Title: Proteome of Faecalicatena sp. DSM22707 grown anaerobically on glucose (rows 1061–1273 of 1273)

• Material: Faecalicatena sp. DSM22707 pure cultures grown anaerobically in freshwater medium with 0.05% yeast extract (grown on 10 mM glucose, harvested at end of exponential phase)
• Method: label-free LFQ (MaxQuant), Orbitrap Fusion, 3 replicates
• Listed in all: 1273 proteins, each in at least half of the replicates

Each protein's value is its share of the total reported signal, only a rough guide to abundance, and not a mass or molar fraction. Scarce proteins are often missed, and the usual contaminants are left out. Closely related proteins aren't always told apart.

1061. SAMN05216529_105115 (Glycerol uptake operon antiterminator)  57 ppm
1062. SAMN05216529_1227 (LacI family transcriptional regulator)  57 ppm
1063. SAMN05216529_112103 (Dihydroxyacetone kinase DhaK subunit)  57 ppm
1064. rsmA (Ribosomal RNA small subunit methyltransferase A)  56 ppm, found in 2 of 3
1065. SAMN05216529_107224 (Rubrerythrin)  56 ppm
1066. SAMN05216529_1104 (Monosaccharide ABC transporter substrate-binding protein, CUT2 family)  56 ppm
1067. SAMN05216529_106155 (Stage 0 sporulation protein A homolog)  56 ppm
1068. SAMN05216529_101589 (DNA-binding transcriptional regulator, GntR family)  56 ppm
1069. SAMN05216529_101366 (Stage II sporulation protein E (SpoIIE))  56 ppm
1070. SAMN05216529_10138 (ADP-ribose pyrophosphatase)  56 ppm
1071. SAMN05216529_11026 (DNA replication protein DnaC)  55 ppm, found in 2 of 3
1072. SAMN05216529_105206 (3D-(3,5/4)-trihydroxycyclohexane-1,2-dione hydrolase)  55 ppm
1073. mutS2 (Endonuclease MutS2)  55 ppm
1074. SAMN05216529_104281 (Zinc transport system substrate-binding protein)  55 ppm
1075. SAMN05216529_102445 (Radical SAM core domain-containing protein)  55 ppm
1076. SAMN05216529_13011 (Pyruvate-formate lyase)  54 ppm
1077. SAMN05216529_102364 (Alcohol dehydrogenase YqhD, Fe-dependent ADH family)  54 ppm
1078. murT (Lipid II isoglutaminyl synthase (glutamine-hydrolyzing) subunit MurT)  54 ppm
1079. SAMN05216529_11826 (UPF0042 nucleotide-binding protein)  54 ppm
1080. SAMN05216529_103320 (Purine nucleoside phosphorylase)  54 ppm
1081. SAMN05216529_107237 (Putative ABC transport system ATP-binding protein)  53 ppm
1082. SAMN05216529_1178 (Glutamate synthase (NADH) small subunit)  53 ppm
1083. SAMN05216529_102495 (Molybdopterin molybdenumtransferase)  53 ppm
1084. clpB (Chaperone protein ClpB)  53 ppm
1085. SAMN05216529_105124 (dGTPase)  53 ppm
1086. SAMN05216529_1185 (Glutathione peroxidase)  53 ppm
1087. ERS852491_01139 (Methyltransferase domain)  53 ppm
1088. SAMN05216529_12317 (Purine catabolism regulatory protein)  53 ppm
1089. hisZ (ATP phosphoribosyltransferase regulatory subunit)  52 ppm
1090. SAMN05216529_12223 (Xylulokinase)  52 ppm
1091. SAMN05216529_105255 (V/A-type H+-transporting ATPase subunit F)  52 ppm
1092. SAMN05216529_12341 (DUF4317 domain-containing protein)  52 ppm
1093. SAMN05216529_108108 (Spore coat protein I)  52 ppm
1094. SAMN05216529_1222 (Kynurenine formamidase)  52 ppm
1095. dxr (1-deoxy-D-xylulose 5-phosphate reductoisomerase)  51 ppm
1096. kfoC_1 (Chondroitin polymerase)  51 ppm, found in 2 of 3
1097. SAMN05216529_10637 (Monosaccharide ABC transporter substrate-binding protein, CUT2 family)  51 ppm
1098. gatB (Aspartyl/glutamyl-tRNA(Asn/Gln) amidotransferase subunit B)  51 ppm
1099. SAMN05216529_102242 (Stage 0 sporulation protein A homolog)  51 ppm
1100. SAMN05216529_11019 (5-bromo-4-chloroindolyl phosphate hydrolysis protein)  50 ppm
1101. SAMN05216529_12532 (Peptide/nickel transport system ATP-binding protein)  50 ppm
1102. SAMN05216529_108103 (Predicted dehydrogenase)  50 ppm
1103. nadK (NAD kinase)  50 ppm
1104. SAMN05216529_11310 (N-carbamoylputrescine amidase)  49 ppm
1105. SAMN05216529_102280 (Adhesin)  49 ppm
1106. SAMN05216529_10812 (Adapter protein MecA 1/2)  49 ppm
1107. SAMN05216529_11829 (Lipid kinase, YegS/Rv2252/BmrU family)  49 ppm
1108. SAMN05216529_11171 (NitT/TauT family transport system substrate-binding protein)  49 ppm
1109. SAMN05216529_102289 (Carboxyl-terminal processing protease)  48 ppm
1110. SAMN05216529_10470 (Diguanylate cyclase (GGDEF) domain-containing protein)  48 ppm
1111. SAMN05216529_11255 (Cell envelope-related function transcriptional attenuator common domain-containing protein)  48 ppm
1112. uvrB (UvrABC system protein B)  48 ppm
1113. rimM (Ribosome maturation factor RimM)  47 ppm
1114. dnaG (DNA primase)  47 ppm
1115. SAMN05216529_102204 (Putative ABC transport system ATP-binding protein)  47 ppm, found in 2 of 3
1116. SAMN05216529_10420 (S-adenosyl-l-methionine hydroxide adenosyltransferase)  47 ppm
1117. nth (Endonuclease III)  47 ppm, found in 2 of 3
1118. SAMN05216529_10790 (Selenophosphate synthase)  47 ppm
1119. argB (Acetylglutamate kinase)  47 ppm
1120. SAMN05216529_102206 (ABC-type transport system, involved in lipoprotein release, permease component)  46 ppm
1121. SAMN05216529_101546 (Ferredoxin-nitrite reductase)  46 ppm
1122. ERS852491_02813 (Zinc-responsive transcriptional regulator)  46 ppm, found in 2 of 3
1123. SAMN05216529_101416 (Ca2+-transporting ATPase)  46 ppm
1124. SAMN05216529_106174 (Sucrose-6-phosphate hydrolase)  46 ppm
1125. SAMN05216529_104157 (Replicative DNA helicase)  46 ppm
1126. SAMN05216529_105165 (Glycerol dehydratase large subunit)  46 ppm
1127. SAMN05216529_11711 (Alanyl-tRNA synthetase)  46 ppm
1128. SAMN05216529_105100 (Putative tRNA (cytidine(34)-2'-O)-methyltransferase)  46 ppm
1129. SAMN05216529_1288 (Uncharacterized protein)  45 ppm, found in 2 of 3
1130. SAMN05216529_102238 (Acetyl esterase/lipase)  45 ppm
1131. prfC (Peptide chain release factor 3)  45 ppm
1132. SAMN05216529_103233 (Carbohydrate ABC transporter substrate-binding protein, CUT1 family)  45 ppm
1133. ERS852491_01039 (Recombination protein F)  44 ppm
1134. SAMN05216529_104307 (DNA-directed DNA polymerase)  44 ppm
1135. ispE (4-diphosphocytidyl-2-C-methyl-D-erythritol kinase)  44 ppm
1136. mutS (DNA mismatch repair protein MutS)  43 ppm
1137. SAMN05216529_101286 (4Fe-4S dicluster domain-containing protein)  43 ppm
1138. SAMN05216529_101429 (serine-type D-Ala-D-Ala carboxypeptidase)  43 ppm
1139. SAMN05216529_105113 (Sugar (Pentulose or hexulose) kinase)  43 ppm
1140. SAMN05216529_11921 (NADH-FMN oxidoreductase RutF, flavin reductase (DIM6/NTAB) family)  43 ppm
1141. SAMN05216529_101534 (Cell shape-determining protein MreC)  43 ppm
1142. SAMN05216529_102244 (Acyl carrier protein)  43 ppm
1143. SAMN05216529_11653 (non-specific serine/threonine protein kinase)  43 ppm
1144. murI (Glutamate racemase)  42 ppm
1145. SAMN05216529_104193 (K+/H+ antiporter YhaU, regulatory subunit KhtT)  42 ppm
1146. SAMN05216529_11289 (Stage V sporulation protein D (Sporulation-specific penicillin-binding protein))  42 ppm
1147. SAMN05216529_101380 (Stage III sporulation protein AA)  42 ppm
1148. SAMN05216529_101376 (Prephenate dehydrogenase)  42 ppm
1149. mnmG (tRNA uridine 5-carboxymethylaminomethyl modification enzyme MnmG)  42 ppm
1150. SAMN05216529_10944 (Copper-exporting P-type ATPase)  42 ppm
1151. ERS852491_01840 (Molybdenum cofactor biosynthesis protein MoaC /MOSC-domain-containing protein)  42 ppm
1152. SAMN05216529_101262 (Riboflavin biosynthesis protein)  42 ppm
1153. SAMN05216529_102362 (Uncharacterized membrane-anchored protein YitT, contains DUF161 and DUF2179 domains)  41 ppm
1154. SAMN05216529_11138 (N-methylhydantoinase A)  41 ppm
1155. ligA (DNA ligase)  41 ppm
1156. SAMN05216529_11373 (Aminotransferase)  41 ppm
1157. ansA_2 (asparaginase)  41 ppm
1158. SAMN05216529_101535 (Rod shape-determining protein MreB)  41 ppm
1159. SAMN05216529_105147 (Predicted ATP-dependent endonuclease of the OLD family, contains P-loop ATPase and TOPRIM domains)  41 ppm
1160. SAMN05216529_101319 (Cob(I)alamin adenosyltransferase)  40 ppm
1161. SAMN05216529_102273 (DNA helicase/exodeoxyribonuclease V, subunit B)  40 ppm
1162. SAMN05216529_12343 (cysteine-S-conjugate beta-lyase)  39 ppm
1163. SAMN05216529_11928 (Energy-coupling factor transport system ATP-binding protein)  39 ppm
1164. SAMN05216529_103347 (Alpha-1,4 glucan phosphorylase)  39 ppm
1165. miaB (tRNA-2-methylthio-N(6)-dimethylallyladenosine synthase)  39 ppm
1166. dapF (Diaminopimelate epimerase)  39 ppm
1167. SAMN05216529_11122 (Na+/H+ antiporter NhaC)  39 ppm, found in 2 of 3
1168. cbiD (Cobalt-precorrin-5B C(1)-methyltransferase)  38 ppm
1169. rhaA (L-rhamnose isomerase)  38 ppm
1170. SAMN05216529_103107 (Major membrane immunogen, membrane-anchored lipoprotein)  38 ppm
1171. ssnA (Putative chlorohydrolase/aminohydrolase)  38 ppm, found in 2 of 3
1172. SAMN05216529_10496 (ABC-type quaternary amine transporter)  38 ppm
1173. SAMN05216529_12214 (L-iditol 2-dehydrogenase)  37 ppm
1174. SAMN05216529_108154 (Xaa-Pro aminopeptidase)  37 ppm, found in 2 of 3
1175. gatA (Glutamyl-tRNA(Gln) amidotransferase subunit A)  37 ppm
1176. argD (Acetylornithine aminotransferase)  37 ppm, found in 2 of 3
1177. SAMN05216529_10331 (Formate C-acetyltransferase)  37 ppm
1178. SAMN05216529_106128 (Carboxysome shell and ethanolamine utilization microcompartment protein CcmL/EutN)  37 ppm
1179. SAMN05216529_12911 (phosphoenolpyruvate--glycerone phosphotransferase)  37 ppm
1180. SAMN05216529_101137 (Putative radical SAM enzyme, TIGR03279 family)  36 ppm
1181. SAMN05216529_105252 (V/A-type H+-transporting ATPase subunit C)  36 ppm
1182. SAMN05216529_12919 (Sugar kinase of the NBD/HSP70 family, may contain an N-terminal HTH domain)  36 ppm
1183. SAMN05216529_10859 (Lysophospholipase, alpha-beta hydrolase superfamily)  36 ppm
1184. atpG (ATP synthase gamma chain)  36 ppm
1185. msrA (Multifunctional fusion protein)  35 ppm, found in 2 of 3
1186. SAMN05216529_11724 (HAD phosphatase, family IIIA)  35 ppm
1187. SAMN05216529_103275 (Carbohydrate ABC transporter substrate-binding protein, CUT1 family)  35 ppm, found in 2 of 3
1188. SAMN05216529_105168 (Diol dehydratase reactivase alpha subunit)  34 ppm, found in 2 of 3
1189. SAMN05216529_103323 (Signal peptidase I)  34 ppm
1190. SAMN05216529_107164 (Aldehyde-alcohol dehydrogenase)  34 ppm
1191. SAMN05216529_103227 (L-iditol 2-dehydrogenase)  34 ppm
1192. SAMN05216529_111121 (Transcriptional regulator, LacI family)  34 ppm
1193. SAMN05216529_10630 (Uroporphyrinogen decarboxylase)  33 ppm
1194. fabZ (3-hydroxyacyl-[acyl-carrier-protein] dehydratase FabZ)  33 ppm, found in 2 of 3
1195. mnmA (tRNA-specific 2-thiouridylase MnmA)  33 ppm
1196. SAMN05216529_101297 (DNA-binding transcriptional regulator, PadR family)  33 ppm
1197. sbcD (Nuclease SbcCD subunit D)  32 ppm
1198. SAMN05216529_106188 (Phosphoglycerol transferase MdoB)  32 ppm
1199. SAMN05216529_11390 (Uncharacterized protein)  32 ppm
1200. queA (S-adenosylmethionine:tRNA ribosyltransferase-isomerase)  32 ppm
1201. SAMN05216529_10568 (histidine kinase)  32 ppm
1202. SAMN05216529_105166 (Propanediol dehydratase medium subunit)  32 ppm
1203. SAMN05216529_102243 (Long-chain acyl-CoA synthetase)  32 ppm
1204. SAMN05216529_101398 (DNA repair protein RecN)  32 ppm
1205. hflX (GTPase HflX)  31 ppm, found in 2 of 3
1206. SAMN05216529_107226 (8-oxo-dGTP diphosphatase)  31 ppm
1207. SAMN05216529_107125 (DNA-binding transcriptional regulator, AcrR family)  30 ppm
1208. SAMN05216529_105180 (4Fe-4S binding domain-containing protein)  30 ppm, found in 2 of 3
1209. SAMN05216529_10431 (Acyl-ACP thioesterase)  30 ppm, found in 2 of 3
1210. SAMN05216529_11625 (Ferrous iron transport protein B)  30 ppm
1211. SAMN05216529_107238 (ATP-binding cassette, subfamily B)  29 ppm
1212. SAMN05216529_11824 (Hemolysin, contains CBS domains)  29 ppm, found in 2 of 3
1213. SAMN05216529_12816 (Peptidoglycan-N-acetylmuramic acid deacetylase)  29 ppm
1214. SAMN05216529_106134 (Rhamnose transport system substrate-binding protein)  29 ppm
1215. SAMN05216529_101315 (Stage 0 sporulation protein A homolog)  29 ppm
1216. SAMN05216529_107124 (Uncharacterized protein)  28 ppm, found in 2 of 3
1217. SAMN05216529_104129 (MoxR-like ATPase)  28 ppm
1218. SAMN05216529_10418 (Energy-coupling factor transport system ATP-binding protein)  27 ppm
1219. SAMN05216529_10794 (cysteine desulfurase)  27 ppm, found in 2 of 3
1220. SAMN05216529_102288 (Septal ring factor EnvC, activator of murein hydrolases AmiA and AmiB)  27 ppm
1221. SAMN05216529_108155 (Sugar kinase of the NBD/HSP70 family, may contain an N-terminal HTH domain)  27 ppm
1222. SAMN05216529_103257 (histidine kinase)  26 ppm
1223. SAMN05216529_11164 (DUF4003 domain-containing protein)  26 ppm, found in 2 of 3
1224. SAMN05216529_105270 (Quinolinate synthase)  26 ppm
1225. SAMN05216529_11326 (dTDP-4-amino-4,6-dideoxygalactose transaminase)  26 ppm
1226. SAMN05216529_10991 (Carbohydrate binding module (Family 6))  26 ppm
1227. SAMN05216529_11123 (Predicted oxidoreductase)  26 ppm
1228. SAMN05216529_102317 (Pseudouridine synthase)  26 ppm
1229. SAMN05216529_10816 (N-acetylmuramoyl-L-alanine amidase)  25 ppm
1230. SAMN05216529_11934 (Uncharacterized protein)  25 ppm
1231. addA (ATP-dependent helicase/nuclease subunit A)  25 ppm
1232. SAMN05216529_11853 (Nuclease SbcCD subunit C)  25 ppm, found in 2 of 3
1233. SAMN05216529_10883 (Peptidase_C39 like family protein)  24 ppm
1234. SAMN05216529_108151 (Tetratricopeptide repeat-containing protein)  24 ppm
1235. SAMN05216529_10953 (protein-tyrosine-phosphatase)  24 ppm, found in 2 of 3
1236. SAMN05216529_101335 (Threonine-phosphate decarboxylase)  24 ppm
1237. hcrA_1 (4-hydroxybenzoyl-CoA reductase subunit alpha)  23 ppm
1238. SAMN05216529_106191 (Tetratricopeptide repeat-containing protein)  23 ppm
1239. SAMN05216529_103254 (DNA polymerase III subunit delta)  23 ppm
1240. mfd (Transcription-repair-coupling factor)  22 ppm
1241. SAMN05216529_12338 (ATPase components of ABC transporters with duplicated ATPase domains)  21 ppm
1242. SAMN05216529_103416 (Phage tail protein)  21 ppm
1243. SAMN05216529_102223 (rRNA methylase)  21 ppm
1244. SAMN05216529_107239 (ATP-binding cassette, subfamily B)  21 ppm
1245. SAMN05216529_11180 (Zinc-ribbon domain-containing protein)  21 ppm
1246. atpC (ATP synthase epsilon chain)  20 ppm, found in 2 of 3
1247. atpF (ATP synthase subunit b)  20 ppm, found in 2 of 3
1248. SAMN05216529_107193 (DNA-binding transcriptional regulator, LysR family)  19 ppm
1249. SAMN05216529_101243 (ATP-binding cassette, subfamily F, uup)  19 ppm, found in 2 of 3
1250. SAMN05216529_103372 (CRP/FNR family transcriptional regulator, anaerobic regulatory protein)  18 ppm
1251. SAMN05216529_10412 (PTS HPr component phosphorylation site)  18 ppm
1252. proB (Glutamate 5-kinase)  18 ppm
1253. SAMN05216529_11394 (Catalase)  17 ppm
1254. SAMN05216529_103240 (Cna protein B-type domain-containing protein)  17 ppm
1255. SAMN05216529_1138 (Carboxynorspermidine decarboxylase)  17 ppm, found in 2 of 3
1256. dpaL (Diaminopropionate ammonia-lyase)  16 ppm, found in 2 of 3
1257. polC (DNA polymerase III PolC-type)  16 ppm, found in 2 of 3
1258. SAMN05216529_12117 (P-type Ca(2+) transporter)  16 ppm, found in 2 of 3
1259. SAMN05216529_107225 (Subtilase family protein)  15 ppm, found in 2 of 3
1260. SAMN05216529_11184 (Mannose-6-phosphate isomerase)  15 ppm, found in 2 of 3
1261. SAMN05216529_103191 (Uncharacterized conserved protein, contains tandem ACT domains)  15 ppm, found in 2 of 3
1262. SAMN05216529_101613 (protein-glutamate O-methyltransferase)  13 ppm, found in 2 of 3
1263. SAMN05216529_11933 (Carbohydrate diacid regulator)  13 ppm
1264. SAMN05216529_10679 (Arsenite efflux ATP-binding protein ArsA)  13 ppm
1265. SAMN05216529_10856 (TatD DNase family protein)  13 ppm, found in 2 of 3
1266. SAMN05216529_11644 (NitT/TauT family transport system substrate-binding protein)  12 ppm, found in 2 of 3
1267. recX (Regulatory protein RecX)  11 ppm, found in 2 of 3
1268. SAMN05216529_11822 (N-acetylmuramoyl-L-alanine amidase)  9.1 ppm, found in 2 of 3
1269. SAMN05216529_12912 (Alcohol dehydrogenase)  7.4 ppm
1270. SAMN05216529_12913 (Transketolase subunit A)  4.3 ppm
1271. SAMN05216529_1022 (Predicted dehydrogenase)  3 ppm
1272. SAMN05216529_12914 (Transketolase)  1.4 ppm, found in 2 of 3
1273. SAMN05216529_1299 (L-fucose isomerase)  1.1 ppm, found in 2 of 3